## RCAN2, Calcipressin-2 in Homo sapiens

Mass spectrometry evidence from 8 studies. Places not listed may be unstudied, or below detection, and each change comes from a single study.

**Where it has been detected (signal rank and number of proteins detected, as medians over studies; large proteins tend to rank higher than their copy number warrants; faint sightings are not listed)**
- white matter — rank 3200 of 6900 (1 study)
- perirhinal cortex — rank 2800 of 4900 (1 study)
- prefrontal cortex — rank 3700 of 8500 (1 study)
- substantia nigra — rank 3000 of 5000 (2 studies, 2700 to 3300)
- cerebral cortex — rank 3500 of 5600 (1 study)
- lymphoma cell lines — rank 5600 of 9100 (1 study)

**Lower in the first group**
- iPSC 201B7 vs parental dermal fibroblasts — human induced pluripotent stem cells 201B7 vs human dermal fibroblasts HDF1388 in culture — quantified only in Fibroblasts (n=3)